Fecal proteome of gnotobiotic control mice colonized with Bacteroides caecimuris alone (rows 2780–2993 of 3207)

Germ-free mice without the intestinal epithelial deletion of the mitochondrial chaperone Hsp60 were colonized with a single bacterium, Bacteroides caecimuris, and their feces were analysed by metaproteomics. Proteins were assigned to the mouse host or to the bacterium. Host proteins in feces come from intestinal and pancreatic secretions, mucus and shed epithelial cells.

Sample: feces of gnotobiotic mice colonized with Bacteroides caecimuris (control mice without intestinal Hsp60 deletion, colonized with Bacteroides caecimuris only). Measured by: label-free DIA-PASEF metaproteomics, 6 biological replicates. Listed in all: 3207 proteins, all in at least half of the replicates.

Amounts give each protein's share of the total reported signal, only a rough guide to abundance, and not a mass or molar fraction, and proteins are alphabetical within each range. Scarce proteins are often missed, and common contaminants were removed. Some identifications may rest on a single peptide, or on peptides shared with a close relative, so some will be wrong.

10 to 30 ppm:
symbol	name	organism
A4V03_01000	Translocation/assembly module TamB	Bacteroides caecimuris
A4V03_02970	3'-5' exonuclease	Bacteroides caecimuris
A4V03_05155	TIGR02646 family protein	Bacteroides caecimuris
A4V03_05170	ATP-binding protein	Bacteroides caecimuris
A4V03_06355	Xanthan lyase	Bacteroides caecimuris
A4V03_08005	Transposase IS200-like domain-containing protein	Bacteroides caecimuris
A4V03_08130	Chromosome partitioning protein ParB	Bacteroides caecimuris
A4V03_08315	DNA-binding protein	Bacteroides caecimuris
A4V03_09365	Cation transporter	Bacteroides caecimuris
A4V03_09400	Glutaminase	Bacteroides caecimuris
A4V03_09700	ATP-binding protein	Bacteroides caecimuris
A4V03_10275	TonB-dependent receptor	Bacteroides caecimuris
A4V03_10780	DNA-binding transcriptional regulator OxyR	Bacteroides caecimuris
A4V03_11035	DUF3352 domain-containing protein	Bacteroides caecimuris
A4V03_12160	Phosphotransferase	Bacteroides caecimuris
A4V03_12675	LuxR family transcriptional regulator	Bacteroides caecimuris
A4V03_13485	Isocitrate dehydrogenase [NADP]	Bacteroides caecimuris
A4V03_13980	HAD family hydrolase	Bacteroides caecimuris
A4V03_14055	DUF58 domain-containing protein	Bacteroides caecimuris
A4V03_14520	Oxidoreductase	Bacteroides caecimuris
A4V03_14560	AsnC family transcriptional regulator	Bacteroides caecimuris
A4V03_14905	BT-3987-like N-terminal domain-containing protein	Bacteroides caecimuris
A4V03_15710	CPBP family intramembrane metalloprotease	Bacteroides caecimuris
A4V03_16535	Energy transducer TonB	Bacteroides caecimuris
A4V03_16930	ATPase	Bacteroides caecimuris
A4V03_17560	Uncharacterized protein	Bacteroides caecimuris
A4V03_18845	TetR family transcriptional regulator	Bacteroides caecimuris
A4V03_19125	Chondroitinase	Bacteroides caecimuris
A4V03_19810	Gylcosyl hydrolase 115 C-terminal domain-containing protein	Bacteroides caecimuris
Acsf2	Medium-chain acyl-CoA ligase ACSF2, mitochondrial	Mus musculus
Actn4/Actn1	Alpha-actinin-4	Mus musculus
Acy1	Aminoacylase-1	Mus musculus
Adamts16	A disintegrin and metalloproteinase with thrombospondin motifs 16	Mus musculus
Atp5pd	ATP synthase peripheral stalk subunit d, mitochondrial	Mus musculus
Atp8b1	Phospholipid-transporting ATPase IC	Mus musculus
atpB	ATP synthase subunit a	Bacteroides caecimuris
Bpnt1	3'(2'),5'-bisphosphate nucleotidase 1	Mus musculus
Dhcr7	7-dehydrocholesterol reductase	Mus musculus
dnaG	DNA primase	Bacteroides caecimuris
Dpp7	Dipeptidyl peptidase 2	Mus musculus
Ehhadh	Peroxisomal bifunctional enzyme	Mus musculus
engB	Probable GTP-binding protein EngB	Bacteroides caecimuris
Gpld1	Phosphatidylinositol-glycan-specific phospholipase D	Mus musculus
Gpx3	Glutathione peroxidase 3	Mus musculus
Ndufab1	Acyl carrier protein, mitochondrial	Mus musculus
Phb1	Prohibitin 1	Mus musculus
Plbd2	Putative phospholipase B-like 2	Mus musculus
Psmc2	26S proteasome regulatory subunit 7	Mus musculus
Rab18	Ras-related protein Rab-18	Mus musculus
rlmF	Ribosomal RNA large subunit methyltransferase F	Bacteroides caecimuris
rnc	Ribonuclease 3	Bacteroides caecimuris
Rplp0	Large ribosomal subunit protein uL10	Mus musculus
Rps27/Rps27l	Small ribosomal subunit protein eS27	Mus musculus
Rpsa	Small ribosomal subunit protein uS2	Mus musculus
Sdk2	Protein sidekick-2	Mus musculus
Snrpg	Small nuclear ribonucleoprotein G	Mus musculus
Tmed10	Transmembrane emp24 domain-containing protein 10	Mus musculus
Tmem30a	Cell cycle control protein 50A	Mus musculus
Tmprss4	Transmembrane protease serine 4	Mus musculus
trmD	tRNA (guanine-N(1)-)-methyltransferase	Bacteroides caecimuris
Vamp8	Vesicle-associated membrane protein 8	Mus musculus
Vtn	Vitronectin	Mus musculus

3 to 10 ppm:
gene_name	protein_name	organism
A4V03_00020	FAD:protein FMN transferase	Bacteroides caecimuris
A4V03_00145	Tat pathway signal protein	Bacteroides caecimuris
A4V03_00845	Uncharacterized protein	Bacteroides caecimuris
A4V03_02095	GSCFA domain protein	Bacteroides caecimuris
A4V03_02195	TIGR01212 family radical SAM protein	Bacteroides caecimuris
A4V03_02495	Glycoside hydrolase	Bacteroides caecimuris
A4V03_03055	Uncharacterized protein	Bacteroides caecimuris
A4V03_03255	Uncharacterized protein	Bacteroides caecimuris
A4V03_03325	Phage head-tail adapter protein	Bacteroides caecimuris
A4V03_03380	DDE transposase	Bacteroides caecimuris
A4V03_04830	site-specific DNA-methyltransferase (cytosine-N(4)-specific)	Bacteroides caecimuris
A4V03_04855	Uncharacterized protein	Bacteroides caecimuris
A4V03_05250	1,3-beta-glucan synthase regulator	Bacteroides caecimuris
A4V03_05335	site-specific DNA-methyltransferase (adenine-specific)	Bacteroides caecimuris
A4V03_05425	Uncharacterized protein	Bacteroides caecimuris
A4V03_05490	Nucleotidyl transferase AbiEii/AbiGii toxin family protein	Bacteroides caecimuris
A4V03_06075	ATPase	Bacteroides caecimuris
A4V03_06955	AraC family transcriptional regulator	Bacteroides caecimuris
A4V03_07385	N-acetyltransferase	Bacteroides caecimuris
A4V03_08180	SusC/RagA family protein	Bacteroides caecimuris
A4V03_08935	Transporter	Bacteroides caecimuris
A4V03_08945	histidine kinase	Bacteroides caecimuris
A4V03_09465	Glycine zipper family protein	Bacteroides caecimuris
A4V03_09535	Transcriptional regulator	Bacteroides caecimuris
A4V03_09565	Serine/threonine protein phosphatase	Bacteroides caecimuris
A4V03_10260	Cation-binding protein	Bacteroides caecimuris
A4V03_10490	Spermidine/putrescine ABC transporter	Bacteroides caecimuris
A4V03_10600	Glycoside hydrolase	Bacteroides caecimuris
A4V03_10900	Dihydrofolate synthase/folylpolyglutamate synthase	Bacteroides caecimuris
A4V03_10930	Glycosyl transferase family 1 domain-containing protein	Bacteroides caecimuris
A4V03_10955	Polysaccharide pyruvyl transferase YvfF	Bacteroides caecimuris
A4V03_11040	Hydrolase	Bacteroides caecimuris
A4V03_11425	Toxin HipA	Bacteroides caecimuris
A4V03_11450	DUF5106 domain-containing protein	Bacteroides caecimuris
A4V03_11575	NAD(+) diphosphatase	Bacteroides caecimuris
A4V03_11650	Nitronate monooxygenase	Bacteroides caecimuris
A4V03_11725	Hydroxyacid dehydrogenase	Bacteroides caecimuris
A4V03_11785	Integrase	Bacteroides caecimuris
A4V03_12375	Uncharacterized protein	Bacteroides caecimuris
A4V03_12900	Lipoprotein	Bacteroides caecimuris
A4V03_12945	Uncharacterized protein	Bacteroides caecimuris
A4V03_13245	HD domain-containing protein	Bacteroides caecimuris
A4V03_13370	Dihydrofolate reductase	Bacteroides caecimuris
A4V03_13580	acid phosphatase	Bacteroides caecimuris
A4V03_13625	DNA topoisomerase	Bacteroides caecimuris
A4V03_13750	DUF5035 domain-containing protein	Bacteroides caecimuris
A4V03_14025	Phospholipase	Bacteroides caecimuris
A4V03_14535	Quinoprotein amine dehydrogenase	Bacteroides caecimuris
A4V03_14950	Beta-galactosidase	Bacteroides caecimuris
A4V03_15705	Riboflavin biosynthesis protein	Bacteroides caecimuris
A4V03_16065	L-glyceraldehyde 3-phosphate reductase	Bacteroides caecimuris
A4V03_16100	Uncharacterized protein	Bacteroides caecimuris
A4V03_16615	TonB-dependent receptor	Bacteroides caecimuris
A4V03_16975	Endonuclease	Bacteroides caecimuris
A4V03_17350	DUF4468 domain-containing protein	Bacteroides caecimuris
A4V03_17420	Magnesium chelatase	Bacteroides caecimuris
A4V03_17460	IPT/TIG domain-containing protein	Bacteroides caecimuris
A4V03_17490	Glycosyl hydrolase	Bacteroides caecimuris
A4V03_17510	Fibrobacter succinogenes major paralogous domain-containing protein	Bacteroides caecimuris
A4V03_17605	histidine kinase	Bacteroides caecimuris
A4V03_17785	1,4-beta-xylanase	Bacteroides caecimuris
A4V03_18615	Sensor histidine kinase	Bacteroides caecimuris
A4V03_18800	Cytokinin riboside 5'-monophosphate phosphoribohydrolase	Bacteroides caecimuris
A4V03_18980	SusC/RagA family TonB-linked outer membrane protein	Bacteroides caecimuris
A4V03_18985	Uncharacterized protein	Bacteroides caecimuris
A4V03_19070	RagB/SusD family nutrient uptake outer membrane protein	Bacteroides caecimuris
A4V03_19080	RagB/SusD family nutrient uptake outer membrane protein	Bacteroides caecimuris
A4V03_19220	Serine/threonine protein kinase	Bacteroides caecimuris
A4V03_19285	Glycosyltransferase	Bacteroides caecimuris
A4V03_19445	Fructan beta-fructosidase	Bacteroides caecimuris
A4V03_19600	Probable peptidoglycan glycosyltransferase FtsW	Bacteroides caecimuris
A4V03_19665	Uncharacterized protein	Bacteroides caecimuris
A4V03_19670	Type IV secretion system putative lipoprotein virB7	Bacteroides caecimuris
A4V03_19940	Uncharacterized protein	Bacteroides caecimuris
A4V03_19970	Uncharacterized protein	Bacteroides caecimuris
Akr1b7/Akr1b8	Aldo-keto reductase family 1 member B7	Mus musculus
Aldh3b1	Aldehyde dehydrogenase family 3 member B1	Mus musculus
argB	Acetylglutamate kinase	Bacteroides caecimuris
Arl6ip5	PRA1 family protein 3	Mus musculus
Arpc2	Actin-related protein 2/3 complex subunit 2	Mus musculus
Atp5f1c	ATP synthase F(1) complex subunit gamma, mitochondrial	Mus musculus
atpF	ATP synthase subunit b	Bacteroides caecimuris
Bak1	Bcl-2 homologous antagonist/killer	Mus musculus
Bcat2	Branched-chain-amino-acid aminotransferase, mitochondrial	Mus musculus
Cab39l	Calcium-binding protein 39-like	Mus musculus
Capza1	F-actin-capping protein subunit alpha-1	Mus musculus
Cep350	Centrosome-associated protein 350	Mus musculus
Ckb	Creatine kinase B-type	Mus musculus
Col1a2	Collagen alpha-2(I) chain	Mus musculus
Copa	Coatomer subunit alpha	Mus musculus
Cpd	Carboxypeptidase D	Mus musculus
Dad1	Dolichyl-diphosphooligosaccharide--protein glycosyltransferase subunit DAD1	Mus musculus
Decr1	2,4-dienoyl-CoA reductase [(3E)-enoyl-CoA-producing], mitochondrial	Mus musculus
Dpysl2	Dihydropyrimidinase-related protein 2	Mus musculus
Ehd1	EH domain-containing protein 1	Mus musculus
Erlin2	Erlin-2	Mus musculus
Esyt2	Extended synaptotagmin-2	Mus musculus
Fabp1	Fatty acid-binding protein, liver	Mus musculus
Gatd3	Glutamine amidotransferase-like class 1 domain-containing protein 3, mitochondrial	Mus musculus
Ggta1	N-acetyllactosaminide alpha-1,3-galactosyltransferase	Mus musculus
Gldc	Glycine dehydrogenase (decarboxylating), mitochondrial	Mus musculus
Gnai2	Guanine nucleotide-binding protein G(i) subunit alpha-2	Mus musculus
Gng12	Guanine nucleotide-binding protein G(I)/G(S)/G(O) subunit gamma-12	Mus musculus
Grtp1	Growth hormone-regulated TBC protein 1	Mus musculus
Gulo	L-gulonolactone oxidase	Mus musculus
H2-Q10/H2-D1/H2-K1	H-2 class I histocompatibility antigen, Q10 alpha chain	Mus musculus
Hnrnpc	Heterogeneous nuclear ribonucleoproteins C1/C2	Mus musculus
holA	DNA polymerase III subunit delta	Bacteroides caecimuris
Hsd17b12	Very-long-chain 3-oxoacyl-CoA reductase	Mus musculus
Iglc2/Iglc3	Ig lambda-2 chain C region	Mus musculus
Itga2	Integrin alpha-2	Mus musculus
Lmna	Prelamin-A/C	Mus musculus
Lmnb1	Lamin-B1	Mus musculus
Man2b2	Epididymis-specific alpha-mannosidase	Mus musculus
Mvp	Major vault protein	Mus musculus
Ndufa13	NADH dehydrogenase [ubiquinone] 1 alpha subcomplex subunit 13	Mus musculus
nuoB	NADH-quinone oxidoreductase subunit B	Bacteroides caecimuris
Ocm	Oncomodulin	Mus musculus
P2rx4	P2X purinoceptor 4	Mus musculus
Papss2	Bifunctional 3'-phosphoadenosine 5'-phosphosulfate synthase 2	Mus musculus
Pmm2	Phosphomannomutase 2	Mus musculus
Q8CDN1	Uncharacterized protein C3orf20 homolog	Mus musculus
Ralb	Ras-related protein Ral-B	Mus musculus
Ranbp2	E3 SUMO-protein ligase RanBP2	Mus musculus
Rhof	Rho-related GTP-binding protein RhoF	Mus musculus
Rnpep	Aminopeptidase B	Mus musculus
Rpia	Ribose-5-phosphate isomerase	Mus musculus
Rpl23	Large ribosomal subunit protein uL14	Mus musculus
Rpl9	Large ribosomal subunit protein uL6	Mus musculus
Rps23	Small ribosomal subunit protein uS12	Mus musculus
Rps8	Small ribosomal subunit protein eS8	Mus musculus
rsmA	Ribosomal RNA small subunit methyltransferase A	Bacteroides caecimuris
Sco1	Protein SCO1 homolog, mitochondrial	Mus musculus
Siglec10	Sialic acid-binding Ig-like lectin 10	Mus musculus
Slc25a1	Tricarboxylate transport protein, mitochondrial	Mus musculus
Slc3a2	Amino acid transporter heavy chain SLC3A2	Mus musculus
Slc4a4	Electrogenic sodium bicarbonate cotransporter 1	Mus musculus
Smc6	Structural maintenance of chromosomes protein 6	Mus musculus
Src	Proto-oncogene tyrosine-protein kinase Src	Mus musculus
Stt3a	Dolichyl-diphosphooligosaccharide--protein glycosyltransferase subunit STT3A	Mus musculus
Sult1b1	Sulfotransferase 1B1	Mus musculus
Thop1	Thimet oligopeptidase	Mus musculus
Tm9sf2	Transmembrane 9 superfamily member 2	Mus musculus
Tmed9	Transmembrane emp24 domain-containing protein 9	Mus musculus
Tmem109	Voltage-gated monoatomic cation channel TMEM109	Mus musculus
Twf1	Twinfilin-1	Mus musculus
Txndc17	Thioredoxin domain-containing protein 17	Mus musculus
Ube2n	Ubiquitin-conjugating enzyme E2 N	Mus musculus
Uqcr10	Cytochrome b-c1 complex subunit 9	Mus musculus
Vcl	Vinculin	Mus musculus
Vti1b	Vesicle transport through interaction with t-SNAREs homolog 1B	Mus musculus
zwf	Glucose-6-phosphate 1-dehydrogenase	Bacteroides caecimuris